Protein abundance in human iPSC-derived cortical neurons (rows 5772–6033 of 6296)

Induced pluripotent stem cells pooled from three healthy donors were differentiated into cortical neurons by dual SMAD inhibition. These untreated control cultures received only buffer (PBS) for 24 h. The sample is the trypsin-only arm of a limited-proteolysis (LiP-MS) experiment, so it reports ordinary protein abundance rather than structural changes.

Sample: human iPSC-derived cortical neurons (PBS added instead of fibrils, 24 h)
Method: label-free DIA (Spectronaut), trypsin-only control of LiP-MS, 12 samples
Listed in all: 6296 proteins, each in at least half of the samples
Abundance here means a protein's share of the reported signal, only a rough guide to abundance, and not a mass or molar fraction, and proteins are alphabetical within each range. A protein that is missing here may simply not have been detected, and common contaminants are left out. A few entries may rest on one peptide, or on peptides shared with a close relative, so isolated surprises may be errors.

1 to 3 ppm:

| Gene name | Accession | Name |
| --- | --- | --- |
| ACAD10 | Q6JQN1 | Acyl-CoA dehydrogenase family member 10 |
| ACTR3C | Q9C0K3 | Actin-related protein 3C |
| ADCY6 | O43306 | Adenylate cyclase type 6 |
| AKT2 | P31751 | RAC-beta serine/threonine-protein kinase |
| APAF1 | O14727 | Apoptotic protease-activating factor 1 |
| ARHGAP5 | Q13017 | Rho GTPase-activating protein 5 |
| ATG16L1 | Q676U5 | Autophagy-related protein 16-1 |
| ATP11C | Q8NB49 | Phospholipid-transporting ATPase IG |
| ATP2C1 | P98194 | Calcium-transporting ATPase type 2C member 1 |
| ATP6V0C | P27449 | V-type proton ATPase 16 kDa proteolipid subunit c |
| B2M | P61769 | Beta-2-microglobulin |
| B4GALT7 | Q9UBV7 | Beta-1,4-galactosyltransferase 7 |
| BACH2 | Q9BYV9 | Transcription regulator protein BACH2 |
| BCAR1 | P56945 | Breast cancer anti-estrogen resistance protein 1 |
| BIN3 | Q9NQY0 | Bridging integrator 3 |
| BLTP3A | Q6BDS2 | Bridge-like lipid transfer protein family member 3A |
| BMP1 | P13497 | Bone morphogenetic protein 1 |
| BRWD3 | Q6RI45 | Bromodomain and WD repeat-containing protein 3 |
| C1orf226 | A1L170 | Uncharacterized protein C1orf226 |
| CACNB3 | P54284 | Voltage-dependent L-type calcium channel subunit beta-3 |
| CACTIN | Q8WUQ7 | Splicing factor Cactin |
| CAMSAP2 | Q08AD1 | Calmodulin-regulated spectrin-associated protein 2 |
| CASC3 | O15234 | Protein CASC3 |
| CCNH | P51946 | Cyclin-H |
| CCNT1 | O60563 | Cyclin-T1 |
| CDC42BPA | Q5VT25 | Serine/threonine-protein kinase MRCK alpha |
| CDCA8 | Q53HL2 | Borealin |
| CDH11 | P55287 | Cadherin-11 |
| CDK5RAP1 | Q96SZ6 | Mitochondrial tRNA methylthiotransferase CDK5RAP1 |
| CENPL | Q8N0S6 | Centromere protein L |
| CENPM | Q9NSP4 | Centromere protein M |
| CEP131 | Q9UPN4 | Centrosomal protein of 131 kDa |
| CEP78 | Q5JTW2 | Centrosomal protein of 78 kDa |
| CHD6 | Q8TD26 | Chromodomain-helicase-DNA-binding protein 6 |
| CKAP2 | Q8WWK9 | Cytoskeleton-associated protein 2 |
| CKS2 | P33552 | Cyclin-dependent kinases regulatory subunit 2 |
| CLK4 | Q9HAZ1 | Dual specificity protein kinase CLK4 |
| CNNM2 | Q9H8M5 | Metal transporter CNNM2 |
| CNNM4 | Q6P4Q7 | Metal transporter CNNM4 |
| COG3 | Q96JB2 | Conserved oligomeric Golgi complex subunit 3 |
| COX6A1 | P12074 | Cytochrome c oxidase subunit 6A1, mitochondrial |
| CPEB4 | Q17RY0 | Cytoplasmic polyadenylation element-binding protein 4 |
| CREBBP | Q92793 | CREB-binding protein |
| CSRP1 | P21291 | Cysteine and glycine-rich protein 1 |
| CTDNEP1 | O95476 | CTD nuclear envelope phosphatase 1 |
| CYP20A1 | Q6UW02 | Cytochrome P450 20A1 |
| DCHS1 | Q96JQ0 | Protocadherin-16 |
| DCP1B | Q8IZD4 | mRNA-decapping enzyme 1B |
| DENND4B | O75064 | DENN domain-containing protein 4B |
| DFFB | O76075 | DNA fragmentation factor subunit beta |
| DGKE | P52429 | Diacylglycerol kinase epsilon |
| DHX37 | Q8IY37 | Probable ATP-dependent RNA helicase DHX37 |
| DIAPH2 | O60879 | Protein diaphanous homolog 2 |
| DIRAS2 | Q96HU8 | GTP-binding protein Di-Ras2 |
| DMAC1 | Q96GE9 | Distal membrane-arm assembly complex protein 1 |
| DOCK11 | Q5JSL3 | Dedicator of cytokinesis protein 11 |
| DPF3 | Q92784 | Zinc finger protein DPF3 |
| DSG2 | Q14126 | Desmoglein-2 |
| DYRK1B | Q9Y463 | Dual specificity tyrosine-phosphorylation-regulated kinase 1B |
| ELAPOR2 | A8MWY0 | Endosome/lysosome-associated apoptosis and autophagy regulator family member 2 |
| ENDOG | Q14249 | Endonuclease G, mitochondrial |
| ERBB2 | P04626 | Receptor tyrosine-protein kinase erbB-2 |
| ERGIC2 | Q96RQ1 | Endoplasmic reticulum-Golgi intermediate compartment protein 2 |
| ETFRF1 | Q6IPR1 | Electron transfer flavoprotein regulatory factor 1 |
| EXTL2 | Q9UBQ6 | Exostosin-like 2 |
| FAM76B | Q5HYJ3 | Protein FAM76B |
| FAM8A1 | Q9UBU6 | Protein FAM8A1 |
| FBXO11 | Q86XK2 | F-box only protein 11 |
| FBXO21 | O94952 | F-box only protein 21 |
| FCSK | Q8N0W3 | L-fucose kinase |
| FKBP14 | Q9NWM8 | Peptidyl-prolyl cis-trans isomerase FKBP14 |
| FMO1 | Q01740 | Flavin-containing monooxygenase 1 |
| FOXP4 | Q8IVH2 | Forkhead box protein P4 |
| FZD3 | Q9NPG1 | Frizzled-3 |
| GABPB1 | Q06547 | GA-binding protein subunit beta-1 |
| GALNT7 | Q86SF2 | N-acetylgalactosaminyltransferase 7 |
| GBA2 | Q9HCG7 | Non-lysosomal glucosylceramidase |
| GEMIN7 | Q9H840 | Gem-associated protein 7 |
| GLI3 | P10071 | Transcriptional activator GLI3 |
| GNB1L | Q9BYB4 | Guanine nucleotide-binding protein subunit beta-like protein 1 |
| GRIP1 | Q9Y3R0 | Glutamate receptor-interacting protein 1 |
| GTF2E2 | P29084 | Transcription initiation factor IIE subunit beta |
| GTF2H2/GTF2H2C | Q13888 | General transcription factor IIH subunit 2 |
| GTF3C6 | Q969F1 | General transcription factor 3C polypeptide 6 |
| HEATR5B | Q9P2D3 | HEAT repeat-containing protein 5B |
| HEMK2 | Q9Y5N5 | Methyltransferase HEMK2 |
| HEPH | Q9BQS7 | Hephaestin |
| HIF1AN | Q9NWT6 | Hypoxia-inducible factor 1-alpha inhibitor |
| HIRA | P54198 | Protein HIRA |
| HMGXB4 | Q9UGU5 | HMG domain-containing protein 4 |
| HYCC1 | Q9BYI3 | Hyccin |
| IDUA | P35475 | Alpha-L-iduronidase |
| IFT172 | Q9UG01 | Intraflagellar transport protein 172 homolog |
| IFT70A | Q86WT1 | Intraflagellar transport protein 70A |
| IKBKB | O14920 | Inhibitor of nuclear factor kappa-B kinase subunit beta |
| IMPACT | Q9P2X3 | Protein IMPACT |
| INPP5A | Q14642 | Inositol polyphosphate-5-phosphatase A |
| INPP5K | Q9BT40 | Inositol polyphosphate 5-phosphatase K |
| INTS6 | Q9UL03 | Integrator complex subunit 6 |
| IPO13 | O94829 | Importin-13 |
| ITPK1 | Q13572 | Inositol-tetrakisphosphate 1-kinase |
| KBTBD4 | Q9NVX7 | Kelch repeat and BTB domain-containing protein 4 |
| KCTD18 | Q6PI47 | BTB/POZ domain-containing protein KCTD18 |
| KDM5C | P41229 | Lysine-specific demethylase 5C |
| KMT5C | Q86Y97 | Histone-lysine N-methyltransferase KMT5C |
| LIMK1 | P53667 | LIM domain kinase 1 |
| LIN7B | Q9HAP6 | Protein lin-7 homolog B |
| LIPT2 | A6NK58 | Octanoyl-[acyl-carrier-protein]:protein N-octanoyltransferase LIPT2, mitochondrial |
| LMBRD2 | Q68DH5 | G-protein coupled receptor-associated protein LMBRD2 |
| LMO1/LMO3 | P25800 | Rhombotin-1 |
| MANEAL | Q5VSG8 | Glycoprotein endo-alpha-1,2-mannosidase-like protein |
| MARF1 | Q9Y4F3 | Meiosis regulator and mRNA stability factor 1 |
| MAST1 | Q9Y2H9 | Microtubule-associated serine/threonine-protein kinase 1 |
| MB21D2 | Q8IYB1 | Nucleotidyltransferase MB21D2 |
| MBOAT2 | Q6ZWT7 | Membrane-bound glycerophospholipid O-acyltransferase 2 |
| MBTD1 | Q05BQ5 | MBT domain-containing protein 1 |
| MDGA1 | Q8NFP4 | MAM domain-containing glycosylphosphatidylinositol anchor protein 1 |
| MEGF8 | Q7Z7M0 | Multiple epidermal growth factor-like domains protein 8 |
| MEMO1 | Q9Y316 | Protein MEMO1 |
| MICOS10 | Q5TGZ0 | MICOS complex subunit MIC10 |
| MRPS10 | P82664 | Small ribosomal subunit protein uS10m |
| MRPS31 | Q92665 | Small ribosomal subunit protein mS31 |
| MT-ND5 | P03915 | NADH-ubiquinone oxidoreductase chain 5 |
| MTERF3 | Q96E29 | Transcription termination factor 3, mitochondrial |
| MTFR1 | Q15390 | Mitochondrial fission regulator 1 |
| MTIF2 | P46199 | Translation initiation factor IF-2, mitochondrial |
| MTMR12 | Q9C0I1 | Myotubularin-related protein 12 |
| MYO1C | O00159 | Unconventional myosin-Ic |
| NAA16 | Q6N069 | N-alpha-acetyltransferase 16, NatA auxiliary subunit |
| NAA30 | Q147X3 | N-alpha-acetyltransferase 30 |
| NEMP1 | O14524 | Nuclear envelope integral membrane protein 1 |
| NFKB2 | Q00653 | Nuclear factor NF-kappa-B p100 subunit |
| NLGN2 | Q8NFZ4 | Neuroligin-2 |
| NR2C2AP | Q86WQ0 | Nuclear receptor 2C2-associated protein |
| NR2F6 | P10588 | Nuclear receptor subfamily 2 group F member 6 |
| NSUN4 | Q96CB9 | 5-cytosine rRNA methyltransferase NSUN4 |
| NSUN6 | Q8TEA1 | tRNA (cytosine(72)-C(5))-methyltransferase NSUN6 |
| NUP42 | O15504 | Nucleoporin NUP42 |
| OSGEPL1 | Q9H4B0 | tRNA N6-adenosine threonylcarbamoyltransferase, mitochondrial |
| OSTF1 | Q92882 | Osteoclast-stimulating factor 1 |
| PALD1 | Q9ULE6 | Paladin |
| PCGF1 | Q9BSM1 | Polycomb group RING finger protein 1 |
| PCNX3 | Q9H6A9 | Pecanex-like protein 3 |
| PDE10A | Q9Y233 | cAMP and cAMP-inhibited cGMP 3',5'-cyclic phosphodiesterase 10A |
| PDGFC | Q9NRA1 | Platelet-derived growth factor C |
| PDGFRB | P09619 | Platelet-derived growth factor receptor beta |
| PEX6 | Q13608 | Peroxisomal ATPase PEX6 |
| PHAF1 | Q9BSU1 | Phagosome assembly factor 1 |
| PHF12 | Q96QT6 | PHD finger protein 12 |
| PHF21B | Q96EK2 | PHD finger protein 21B |
| PIAS1 | O75925 | E3 SUMO-protein ligase PIAS1 |
| PIGQ | Q9BRB3 | Phosphatidylinositol N-acetylglucosaminyltransferase subunit Q |
| PIK3C2A | O00443 | Phosphatidylinositol 4-phosphate 3-kinase C2 domain-containing subunit alpha |
| PIP5K1C | O60331 | Phosphatidylinositol 4-phosphate 5-kinase type-1 gamma |
| PLA2G4A | P47712 | Cytosolic phospholipase A2 |
| PLA2G6 | O60733 | 85/88 kDa calcium-independent phospholipase A2 |
| PLEKHM2 | Q8IWE5 | Pleckstrin homology domain-containing family M member 2 |
| PLPPR3 | Q6T4P5 | Phospholipid phosphatase-related protein type 3 |
| PNPLA8 | Q9NP80 | Calcium-independent phospholipase A2-gamma |
| POLG2 | Q9UHN1 | DNA polymerase subunit gamma-2 |
| PPFIBP1 | Q86W92 | Liprin-beta-1 |
| PPP1R37 | O75864 | Protein phosphatase 1 regulatory subunit 37 |
| PPP4R3B | Q5MIZ7 | Serine/threonine-protein phosphatase 4 regulatory subunit 3B |
| PRDM2 | Q13029 | PR domain zinc finger protein 2 |
| PRICKLE2 | Q7Z3G6 | Prickle-like protein 2 |
| PRIM2 | P49643 | DNA primase large subunit |
| PRPF18 | Q99633 | Pre-mRNA-splicing factor 18 |
| PRR14 | Q9BWN1 | Proline-rich protein 14 |
| PTEN | P60484 | Phosphatidylinositol 3,4,5-trisphosphate 3-phosphatase and dual-specificity protein phosphatase PTEN |
| PTPN13 | Q12923 | Tyrosine-protein phosphatase non-receptor type 13 |
| PXK | Q7Z7A4 | PX domain-containing protein kinase-like protein |
| QRSL1 | Q9H0R6 | Glutamyl-tRNA(Gln) amidotransferase subunit A, mitochondrial |
| RAB43 | Q86YS6 | Ras-related protein Rab-43 |
| RAD17 | O75943 | Cell cycle checkpoint protein RAD17 |
| RANBP10 | Q6VN20 | Ran-binding protein 10 |
| RASA3 | Q14644 | Ras GTPase-activating protein 3 |
| RBM19 | Q9Y4C8 | Probable RNA-binding protein 19 |
| RBMS1 | P29558 | RNA-binding motif, single-stranded-interacting protein 1 |
| RCE1 | Q9Y256 | CAAX prenyl protease 2 |
| RCHY1 | Q96PM5 | RING finger and CHY zinc finger domain-containing protein 1 |
| RLIG1 | Q8N999 | RNA ligase 1 |
| RMC1 | Q96DM3 | Regulator of MON1-CCZ1 complex |
| RMND5A | Q9H871 | E3 ubiquitin-protein transferase RMND5A |
| RNF11 | Q9Y3C5 | RING finger protein 11 |
| RNF123 | Q5XPI4 | E3 ubiquitin-protein ligase RNF123 |
| RNF169 | Q8NCN4 | E3 ubiquitin-protein ligase RNF169 |
| RNF175/RNF121 | Q8N4F7 | RING finger protein 175 |
| RPP14 | O95059 | Ribonuclease P protein subunit p14 |
| SAMD14 | Q8IZD0 | Sterile alpha motif domain-containing protein 14 |
| SASH1 | O94885 | SAM and SH3 domain-containing protein 1 |
| SBF2 | Q86WG5 | Myotubularin-related protein 13 |
| SCARF2 | Q96GP6 | Scavenger receptor class F member 2 |
| SELENOS | Q9BQE4 | Selenoprotein S |
| SEMA3C | Q99985 | Semaphorin-3C |
| SEPSECS | Q9HD40 | O-phosphoseryl-tRNA(Sec) selenium transferase |
| SFSWAP | Q12872 | Splicing factor, suppressor of white-apricot homolog |
| SHC1/SHC2 | P29353 | SHC-transforming protein 1 |
| SIN3B | O75182 | Paired amphipathic helix protein Sin3b |
| SLAIN1 | Q8ND83 | SLAIN motif-containing protein 1 |
| SLC17A5 | Q9NRA2 | Sialin |
| SLC25A15 | Q9Y619 | Mitochondrial ornithine transporter 1 |
| SNX24 | Q9Y343 | Sorting nexin-24 |
| SOX11 | P35716 | Transcription factor SOX-11 |
| STARD3 | Q14849 | StAR-related lipid transfer protein 3 |
| STK11 | Q15831 | Serine/threonine-protein kinase STK11 |
| STX18 | Q9P2W9 | Syntaxin-18 |
| STX1A | Q16623 | Syntaxin-1A |
| STX2 | P32856 | Syntaxin-2 |
| SULF1 | Q8IWU6 | Extracellular sulfatase Sulf-1 |
| SUV39H2 | Q9H5I1 | Histone-lysine N-methyltransferase SUV39H2 |
| SVIL | O95425 | Supervillin |
| SYNE1 | Q8NF91 | Nesprin-1 |
| TADA3 | O75528 | Transcriptional adapter 3 |
| TASOR2 | Q5VWN6 | Protein TASOR 2 |
| TBC1D4 | O60343 | TBC1 domain family member 4 |
| TBC1D7 | Q9P0N9 | TBC1 domain family member 7 |
| TERF1 | P54274 | Telomeric repeat-binding factor 1 |
| TFB1M | Q8WVM0 | Dimethyladenosine transferase 1, mitochondrial |
| TIMM10B | Q9Y5J6 | Mitochondrial import inner membrane translocase subunit Tim10 B |
| TIMM29 | Q9BSF4 | Mitochondrial import inner membrane translocase subunit Tim29 |
| TM9SF1 | O15321 | Transmembrane 9 superfamily member 1 |
| TMEM126B | Q8IUX1 | Complex I assembly factor TMEM126B, mitochondrial |
| TMEM254 | Q8TBM7 | Transmembrane protein 254 |
| TMEM94 | Q12767 | Transmembrane protein 94 |
| TOM1L2 | Q6ZVM7 | TOM1-like protein 2 |
| TPST1 | O60507 | Protein-tyrosine sulfotransferase 1 |
| TRAPPC11 | Q7Z392 | Trafficking protein particle complex subunit 11 |
| TRAPPC8 | Q9Y2L5 | Trafficking protein particle complex subunit 8 |
| TRIM56 | Q9BRZ2 | E3 ubiquitin-protein ligase TRIM56 |
| TRIM65 | Q6PJ69 | E3 ubiquitin-protein ligase TRIM65 |
| TUT7 | Q5VYS8 | Terminal uridylyltransferase 7 |
| TXNRD2 | Q9NNW7 | Thioredoxin reductase 2, mitochondrial |
| UBE3C | Q15386 | Ubiquitin-protein ligase E3C |
| UEVLD | Q8IX04 | Ubiquitin-conjugating enzyme E2 variant 3 |
| URGCP | Q8TCY9 | Up-regulator of cell proliferation |
| USP15 | Q9Y4E8 | Ubiquitin carboxyl-terminal hydrolase 15 |
| UTP11 | Q9Y3A2 | Probable U3 small nucleolar RNA-associated protein 11 |
| UTP3 | Q9NQZ2 | Something about silencing protein 10 |
| UTRN | P46939 | Utrophin |
| UVRAG | Q9P2Y5 | UV radiation resistance-associated gene protein |
| VMA12 | Q8N511 | Vacuolar ATPase assembly protein VMA12 |
| VPS13A | Q96RL7 | Intermembrane lipid transfer protein VPS13A |
| VPS13D | Q5THJ4 | Intermembrane lipid transfer protein VPS13D |
| VPS41 | P49754 | Vacuolar protein sorting-associated protein 41 homolog |
| WDCP | Q9H6R7 | WD repeat and coiled-coil-containing protein |
| WDR35 | Q9P2L0 | WD repeat-containing protein 35 |
| WDR59 | Q6PJI9 | GATOR2 complex protein WDR59 |
| WDR89 | Q96FK6 | WD repeat-containing protein 89 |
| XIAP | P98170 | E3 ubiquitin-protein ligase XIAP |
| ZBTB14 | O43829 | Zinc finger and BTB domain-containing protein 14 |
| ZFY/ZFX | P08048 | Zinc finger Y-chromosomal protein |
| ZIC1 | Q15915 | Zinc finger protein ZIC 1 |
| ZKSCAN8 | Q15776 | Zinc finger protein with KRAB and SCAN domains 8 |
| ZNF146 | Q15072 | Zinc finger protein OZF |
| ZNF318 | Q5VUA4 | Zinc finger protein 318 |
| ZNF460 | Q14592 | Zinc finger protein 460 |
| ZNF592 | Q92610 | Zinc finger protein 592 |
| ZNF660 | Q6AZW8 | Zinc finger protein 660 |
| ZNF672 | Q499Z4 | Zinc finger protein 672 |
| ZNF800 | Q2TB10 | Zinc finger protein 800 |
| ZNF865 | P0CJ78 | Zinc finger protein 865 |
| ZZEF1 | O43149 | Zinc finger ZZ-type and EF-hand domain-containing protein 1 |